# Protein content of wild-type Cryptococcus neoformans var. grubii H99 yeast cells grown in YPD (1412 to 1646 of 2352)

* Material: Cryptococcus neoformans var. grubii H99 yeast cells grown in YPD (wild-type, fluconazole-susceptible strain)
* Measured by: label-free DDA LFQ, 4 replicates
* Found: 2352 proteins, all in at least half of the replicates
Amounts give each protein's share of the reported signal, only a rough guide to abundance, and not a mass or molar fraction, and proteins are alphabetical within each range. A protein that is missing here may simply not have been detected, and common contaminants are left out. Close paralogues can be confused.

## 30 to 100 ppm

| gene | accession | description |
| --- | --- | --- |
| BNA5 | J9VHN5 | Kynureninase |
| CNAG_00022 | J9VKD1 | Cytochrome c heme lyase |
| CNAG_00038 | J9VD25 | Alcohol dehydrogenase |
| CNAG_00085 | J9VD63 | Histone chaperone ASF1 |
| CNAG_00092 | J9VHY8 | Mitochondrial pyruvate carrier |
| CNAG_00101 | J9VDX4 | Inositolphosphorylceramide synthase subunit Kei1-domain-containing protein |
| CNAG_00135 | J9VDA7 | Cyclophilin |
| CNAG_00264 | J9VDQ8 | Nuclease I |
| CNAG_00319 | T2BQA2 | ER to Golgi transport-related protein |
| CNAG_00377 | J9VEP2 | DNA topoisomerase 2 |
| CNAG_00717 | J9VES3 | CUE domain-containing protein |
| CNAG_00745 | J9VMH6 | HAL protein kinase |
| CNAG_00768 | J9VJZ6 | CIA30 domain-containing protein |
| CNAG_00790 | J9VHS5 | PAP2 domain-containing protein |
| CNAG_00845 | J9VHW8 | Establishment of cell polarity protein |
| CNAG_00919 | J9VTZ8 | Carboxypeptidase |
| CNAG_00921 | J9VLS0 | Glutathione transferase |
| CNAG_01021 | J9VNW4 | ATP phosphoribosyltransferase |
| CNAG_01156 | J9VQW6 | CAP10 domain-containing protein |
| CNAG_01183 | J9VTD2 | SH3 domain-containing protein |
| CNAG_01263 | J9VQL2 | Vacuolar transporter chaperone 4 |
| CNAG_01284 | J9VKT8 | ATPase |
| CNAG_01309 | J9VKR1 | Arf/Sar family protein |
| CNAG_01316 | J9VN02 | Replication factor A2 |
| CNAG_01341 | T2BNL9 | Mannose-6-phosphate isomerase, variant |
| CNAG_01376 | T2BNV8 | Stress response protein NST1 |
| CNAG_01397 | J9VSP3 | Mitochondrial import inner membrane translocase subunit |
| CNAG_01403 | J9VQ49 | Eclair-PA |
| CNAG_01485 | J9VW95 | D-lactate dehydrogenase (Cytochrome) |
| CNAG_01576 | J9VWI8 | mRNA stability protein |
| CNAG_01593 | J9VTL8 | Ribosome biogenesis protein SSF1/2 |
| CNAG_01644 | J9VYV9 | Uncharacterized protein |
| CNAG_01676 | J9W1E8 | tRNA (Adenine-N(1)-)-methyltransferase non-catalytic subunit TRM6 |
| CNAG_01798 | J9W1M8 | Phosphatase activator |
| CNAG_01902 | J9VV11 | General transcriptional repressor |
| CNAG_01997 | J9VXP6 | Prephenate dehydrogenase |
| CNAG_02081 | J9VN97 | alpha-1,2-Mannosidase |
| CNAG_02113 | J9VQL0 | AP complex subunit sigma |
| CNAG_02120 | J9VSV3 | TIGR01456 family HAD hydrolase |
| CNAG_02149 | J9VQH5 | Succinate dehydrogenase assembly factor 4, mitochondrial |
| CNAG_02396 | J9VLU6 | Nkap_C domain-containing protein |
| CNAG_02422 | J9VLS7 | Uncharacterized protein |
| CNAG_02459 | J9VUJ8 | Atypical/ABC1/ABC1-A protein kinase |
| CNAG_02482 | J9VM80 | Translation machinery-associated protein 22 |
| CNAG_02597 | J9VQW4 | Uncharacterized protein |
| CNAG_02656 | J9VQQ8 | Translation machinery-associated protein 20 |
| CNAG_02785 | J9VHN0 | Abhydrolase_3 domain-containing protein |
| CNAG_02806 | T2BNH6 | Solute carrier family 30 (Zinc transporter), member 1, variant |
| CNAG_02827 | J9VQ81 | Ubiquitin-like protein Nedd8 |
| CNAG_02870 | J9VK54 | Folylpolyglutamate synthase |
| CNAG_02959 | J9VHQ4 | High-affinity iron transporter |
| CNAG_02977 | J9VPS8 | Metal resistance protein ycf1 |
| CNAG_02983 | J9VM84 | Uncharacterized protein |
| CNAG_03025 | J9VGY2 | V-type H-transporting ATPase subunit D |
| CNAG_03038 | J9VJQ0 | CTLH domain-containing protein |
| CNAG_03184 | J9VSQ2 | BUB protein kinase |
| CNAG_03260 | J9VSW2 | Large subunit ribosomal protein L6 |
| CNAG_03261 | J9VPU6 | Zinc finger protein |
| CNAG_03289 | J9VV93 | Methionine aminopeptidase 2 |
| CNAG_03305 | J9VT01 | Calcium binding protein 39 |
| CNAG_03352 | J9VQ31 | BolA protein |
| CNAG_03497 | J9VQG5 | Trafficking protein particle complex subunit BET3 |
| CNAG_03512 | J9VYC7 | Mitochondrial K+-H+ exchange-related-domain-containing protein |
| CNAG_03634 | J9VFK6 | DNA-directed RNA polymerase I subunit RPA49 |
| CNAG_03675 | J9VN98 | Pumilio domain-containing protein |
| CNAG_03684 | J9VKP8 | ATP-binding cassette, subfamily B (MDR/TAP), member 10 |
| CNAG_03708 | J9VGD8 | Signal recognition particle subunit SRP72 |
| CNAG_03753 | J9VGI4 | Dolichol-phosphate mannosyltransferase subunit 1 |
| CNAG_03759 | J9VNJ1 | Conidiation-specific protein 6 |
| CNAG_03805 | J9VIR4 | Vacuolar calcium ion transporter |
| CNAG_03951 | J9VJ74 | Uncharacterized protein |
| CNAG_03952 | J9VGE8 | Golgi apparatus membrane protein TVP15 |
| CNAG_03965 | J9VP61 | Ribosome recycling factor |
| CNAG_03968 | J9VH37 | Polyadenylate-binding protein 2 |
| CNAG_04132 | J9VRH5 | Pre-mRNA-splicing factor CWC2 |
| CNAG_04180 | J9VR53 | Large subunit ribosomal protein L15 |
| CNAG_04349 | J9VZB2 | PlsC domain-containing protein |
| CNAG_04465 | T2BPK9 | Small nuclear ribonucleoprotein, variant |
| CNAG_04514 | J9VSI6 | Mitogen-activated protein kinase |
| CNAG_04639 | J9VVY9 | Sec2p domain-containing protein |
| CNAG_04642 | J9VTI8 | Tetraspanin Tsp2 |
| CNAG_04664 | J9VTG8 | Large subunit ribosomal protein L37 |
| CNAG_04692 | J9VVV1 | Thymidylate synthase |
| CNAG_04713 | J9W0E1 | Citrate lyase subunit beta-like protein |
| CNAG_04746 | J9VTA3 | ATP synthase regulation protein NCA2 |
| CNAG_04872 | J9VXI7 | Mitochondrial protein |
| CNAG_04903 | J9VS67 | Uncharacterized protein |
| CNAG_04914 | J9VXE3 | Small nuclear ribonucleoprotein G |
| CNAG_04963 | J9VNP7 | Glyco_hydro_cc domain-containing protein |
| CNAG_04994 | J9VNS2 | Signal recognition particle subunit SRP14 |
| CNAG_05095 | J9VRL8 | Pod-specific dehydrogenase SAC25 |
| CNAG_05111 | J9VLS3 | Uncharacterized protein |
| CNAG_05154 | J9VPB7 | Membrane fraction protein |
| CNAG_05247 | J9VJ84 | 1-acyl-sn-glycerol-3-phosphate acyltransferase |
| CNAG_05265 | J9VJW9 | Uncharacterized protein |
| CNAG_05287 | J9VM92 | Cytochrome c oxidase assembly factor 5 |
| CNAG_05363 | J9W1B8 | Pre-mRNA-splicing factor SYF2 |
| CNAG_05367 | J9VX03 | 4F5 domain-containing protein |
| CNAG_05512 | J9VXG9 | Mmc1 C-terminal domain-containing protein |
| CNAG_05618 | J9VXQ5 | Cleft lip and palate associated transmembrane protein |
| CNAG_05653 | J9W232 | Malate synthase |
| CNAG_05695 | J9VP44 | Glucosamine 6-phosphate N-acetyltransferase |
| CNAG_05720 | J9VP64 | GTPase inhibitor |
| CNAG_05781 | J9VWL9 | Dynein light chain |
| CNAG_05887 | J9VNZ5 | Pre-mRNA-splicing factor 18 |
| CNAG_05893 | J9VPM4 | Uncharacterized protein |
| CNAG_05927 | J9VS54 | ATP synthase mitochondrial F1 complex assembly factor 1 |
| CNAG_06001 | J9VZX1 | Phosphomevalonate kinase |
| CNAG_06007 | J9W296 | U3 small nucleolar RNA-associated protein 23 |
| CNAG_06067 | J9VY02 | CN hydrolase domain-containing protein |
| CNAG_06196 | J9W0F9 | Synaptosomal-associated protein, 23kDa |
| CNAG_06279 | J9VW92 | Transportin-3 |
| CNAG_06288 | J9VWA1 | RNA binding protein |
| CNAG_06353 | J9VYS1 | tRNA pseudouridine(38-40) synthase |
| CNAG_06455 | J9W134 | Protein ORM1 |
| CNAG_06631 | J9VRB3 | Myosin heavy chain |
| CNAG_06742 | J9VG29 | Pre-60S factor REI1 |
| CNAG_06792 | J9VFZ1 | Protein-vacuolar targeting-related protein |
| CNAG_06794 | J9VHZ5 | Uncharacterized protein |
| CNAG_06813 | J9VMI9 | CAP10 domain-containing protein |
| CNAG_07319 | J9VKX9 | Uncharacterized protein |
| CNAG_07381 | J9VJR8 | ATP-dependent RNA helicase prh1 |
| CNAG_07529 | J9VIL5 | Threonine dehydratase |
| CNAG_07541 | J9VKU5 | Proteasome assembly chaperone 2 |
| CNAG_07664 | J9VTJ4 | Mitochondrial protein |
| CNAG_07769 | J9VUQ8 | E3 ubiquitin-protein ligase HUWE1 |
| CNAG_08016 | T2BPZ1 | Cytochrome b5 heme-binding domain-containing protein |
| CNAG_09003 | J9W4C6 | Small ribosomal protein subunit 3 |
| DNJ1 | J9VKM5 | Tetratricopeptide repeat and J domain-containing co-chaperone DNJ1 |
| MBS1 | J9VG42 | Transcription factor MBS1 |
| MKT1 | J9VT48 | Post-transcriptional regulator MKT1 |
| NAT10 | J9VVX1 | RNA cytidine acetyltransferase |
| URA5 | J9VQB3 | Orotate phosphoribosyltransferase |

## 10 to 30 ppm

| gene | protein id | protein name |
| --- | --- | --- |
| CNAG_00089 | J9VFU7 | Exosome complex component RRP4 |
| CNAG_00290 | J9VIM6 | Peptide hydrolase |
| CNAG_00337 | J9VGL2 | Uncharacterized protein |
| CNAG_00413 | J9VGS3 | Nuclear protein |
| CNAG_00448 | J9VLL6 | V-type proton ATPase subunit |
| CNAG_00490 | J9VGX6 | Acetyl-CoA acyltransferase |
| CNAG_00497 | J9VEX4 | Uncharacterized protein |
| CNAG_00543 | J9VLU9 | Thiol methyltransferase 1 |
| CNAG_00589 | J9VJD7 | 5-formyltetrahydrofolate cyclo-ligase |
| CNAG_00632 | J9VM39 | PRA1 family protein |
| CNAG_00648 | J9VEL1 | Esterase/lipase |
| CNAG_00690 | J9VJN0 | protein-histidine N-methyltransferase |
| CNAG_00710 | J9VMC2 | Glutamine synthetase |
| CNAG_00794 | J9VMN3 | Transmembrane protein |
| CNAG_00812 | J9VFU2 | Cohesin complex subunit SA-1/2 |
| CNAG_00816 | J9VF50 | Autophagy-related protein |
| CNAG_00822 | J9VFV0 | Ribosome assembly protein SQT1 |
| CNAG_01146 | J9VQX4 | U3 small nucleolar RNA-associated protein 22 |
| CNAG_01161 | J9VQW3 | Uncharacterized protein |
| CNAG_01251 | J9VT74 | E3 ubiquitin-protein ligase TRIP12 |
| CNAG_01320 | J9VK27 | Large subunit ribosomal protein L17 |
| CNAG_01378 | J9VMT5 | CAAX prenyl protease |
| CNAG_01387 | J9VMS5 | Uncharacterized protein |
| CNAG_01423 | J9VQ28 | Gfd2/YDR514C-like C-terminal domain-containing protein |
| CNAG_01495 | J9VWA5 | Myo-inositol 2-dehydrogenase |
| CNAG_01607 | J9VWM2 | Thioredoxin |
| CNAG_01677 | J9VWX9 | ER to Golgi transporter Yif1 |
| CNAG_01769 | J9VU60 | Solute carrier family 25 (Mitochondrial aspartate/glutamate transporter), member 12/13 |
| CNAG_01810 | J9VX92 | DNA-directed RNA polymerase subunit |
| CNAG_01812 | J9VUT4 | Large subunit ribosomal protein L24e |
| CNAG_01852 | J9VUC4 | CCR4-NOT transcription complex subunit 2 |
| CNAG_01878 | J9VZI6 | Myo-inositol 2-dehydrogenase |
| CNAG_01943 | J9VV53 | Translation initiation factor 4E |
| CNAG_02000 | J9W250 | Short-chain dehydrogenase |
| CNAG_02074 | J9VVK3 | Mitochondrial processing peptidase |
| CNAG_02187 | J9VN08 | Protein YIP |
| CNAG_02265 | J9VMT7 | Exportin-T |
| CNAG_02296 | J9VQ51 | Ribokinase |
| CNAG_02310 | J9VM18 | Casein kinase II subunit beta |
| CNAG_02316 | J9VQ35 | RNase III domain-containing protein |
| CNAG_02407 | J9VPV7 | Phospholipase |
| CNAG_02779 | J9VIB9 | Nicotinate-nucleotide pyrophosphorylase [carboxylating] |
| CNAG_02813 | J9VQD2 | Large subunit ribosomal protein L30 |
| CNAG_02857 | J9VMK1 | Arrestin_C domain-containing protein |
| CNAG_02935 | J9VH73 | Malonic semialdehyde reductase |
| CNAG_02958 | J9VMA7 | Ferroxidase |
| CNAG_02982 | J9VPS2 | U3 small nucleolar RNA-associated protein 13 |
| CNAG_03001 | J9VJT4 | Multiple RNA-binding domain-containing protein 1 |
| CNAG_03002 | J9VPQ4 | Uncharacterized protein |
| CNAG_03020 | J9VGY6 | NTF2 domain-containing protein |
| CNAG_03027 | J9VPN4 | PWI domain-containing protein |
| CNAG_03167 | J9VUZ5 | CAMK/CAMKL/Chk1 protein kinase |
| CNAG_03528 | J9VR52 | AP-2 complex subunit alpha |
| CNAG_03541 | J9VTL9 | Protein phosphatase |
| CNAG_03793 | T2BQ71 | Uncharacterized protein |
| CNAG_03882 | J9VGA0 | 6-phosphogluconolactonase |
| CNAG_03942 | J9VGE0 | THO complex subunit 2 |
| CNAG_04005 | J9VP92 | Cytoplasmic protein |
| CNAG_04045 | J9VPC8 | Uncharacterized protein |
| CNAG_04106 | J9VQU2 | Uncharacterized protein |
| CNAG_04211 | J9VWI0 | Nuclear RNA export factor 1/2 |
| CNAG_04221 | J9VRT2 | 6-phosphofructo-2-kinase/fructose-2, 6-bisphosphatase |
| CNAG_04226 | J9VRT6 | U4/U6.U5 tri-snRNP-associated protein 1 |
| CNAG_04269 | J9VWM8 | Peptide hydrolase |
| CNAG_04279 | J9VWN5 | RanBP2-type domain-containing protein |
| CNAG_04286 | J9VRE0 | DNA-directed RNA polymerase I, II, and III subunit RPABC3 |
| CNAG_04313 | J9VWQ9 | NADPH2 dehydrogenase |
| CNAG_04372 | J9VS63 | DNA-directed RNA polymerase I, II, and III subunit RPABC2 |
| CNAG_04375 | J9VUL4 | Hexaprenyl-diphosphate synthase |
| CNAG_04636 | J9VY73 | Metacaspase-1 |
| CNAG_04668 | J9VY49 | Ubiquitin-conjugating enzyme E2 M |
| CNAG_04683 | J9W0G5 | 54S ribosomal protein L27, mitochondrial |
| CNAG_04817 | J9VT39 | BolA protein |
| CNAG_04957 | J9VJ19 | RRM Nup35-type domain-containing protein |
| CNAG_05001 | J9VLD8 | DUF953 domain-containing protein |
| CNAG_05077 | J9VLL9 | Glycosyl hydrolase |
| CNAG_05097 | J9VIT7 | ATP-dependent (S)-NAD(P)H-hydrate dehydratase |
| CNAG_05353 | J9W1A8 | Nuclear pore complex protein Nup133 |
| CNAG_05455 | J9W3W9 | Translation initiation factor eIF-1A |
| CNAG_05579 | J9VZX9 | RNA-binding protein |
| CNAG_05730 | J9VP72 | Acyl-protein thioesterase 1 |
| CNAG_05896 | J9VS24 | Ubiquitin-activating enzyme E1-like |
| CNAG_06216 | J9W0H5 | Uncharacterized protein |
| CNAG_06242 | J9W2V9 | High-affinity iron permease CaFTR1 |
| CNAG_06289 | J9W0P4 | VWFA domain-containing protein |
| CNAG_06441 | J9W3B6 | Isoleucine-tRNA ligase |
| CNAG_06456 | J9W3C9 | Pentatricopeptide repeat-containing protein-mitochondrial domain-containing protein |
| CNAG_06648 | J9VNX6 | RNA polymerase-associated protein RTF1 |
| CNAG_06670 | J9VW93 | HIV Tat-specific factor 1 |
| CNAG_06690 | J9VNE3 | Uncharacterized protein |
| CNAG_06716 | J9VG46 | RRM domain-containing protein |
| CNAG_06997 | J9VSL8 | tRNA-dihydrouridine(47) synthase |
| CNAG_07029 | J9VKZ5 | Vesicle-associated membrane protein 7 |
| CNAG_07446 | J9VRD7 | Mitochondrial protein |
| CNAG_07474 | J9VIF8 | AP-2 complex subunit mu-1 |
| CNAG_07640 | J9VMT1 | Uncharacterized protein |
| CNAG_07800 | J9VIF9 | Syntaxin-binding protein 1 |
| CNAG_07904 | J9W2I2 | CBFD_NFYB_HMF domain-containing protein |
| CNAG_07967 | T2BLS5 | PHD-type domain-containing protein |
| cyn1 | J9VK01 | Cyanate hydratase |
| MCM7 | J9VU53 | DNA replication licensing factor MCM7 |
| MET2 | J9VIY8 | Homoserine O-acetyltransferase |